Small ribosomal subunit protein uS5 (rpsE), Clostridioides difficile [Q18CH3]

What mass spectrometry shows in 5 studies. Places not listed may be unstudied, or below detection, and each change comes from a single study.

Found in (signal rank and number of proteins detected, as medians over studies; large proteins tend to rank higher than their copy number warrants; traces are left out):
- cultured cells — no. 56 of 1600 (3 studies, 35 to 84)
- cultured cells (Clostridioides difficile with Agathobacter rectalis) — no. 100 of 1700 (1 study)
- spores — no. 320 of 1100 (1 study)

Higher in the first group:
- co-culture with Bifidobacterium longum (separated by transwell membrane, 10 h) vs monoculture — Clostridioides difficile ATCC 9689 cells grown in RCM medium in a transwell bottom chamber — 1.6-fold (n=4)

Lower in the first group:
- co-culture with Agathobacter rectalis vs mono-culture — Clostridioides difficile 630 grown anaerobically in mGAM medium — 1.5-fold (n=4)